== SCO6672 Calcineurin-like phosphoesterase domain-containing protein, Streptomyces coelicolor ==

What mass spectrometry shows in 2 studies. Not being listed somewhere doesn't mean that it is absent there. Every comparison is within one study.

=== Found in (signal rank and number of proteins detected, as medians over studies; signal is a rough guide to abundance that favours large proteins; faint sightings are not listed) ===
* cultured cells	no. 860 of 1600 (1 study)

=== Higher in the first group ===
* strain 2H1I vs wild type — Streptomyces coelicolor colonies grown on SFM agar — quantified only in 2H1I (n=3)
* strain 9H1A vs wild type — Streptomyces coelicolor colonies grown on SFM agar — quantified only in 9H1A (n=3)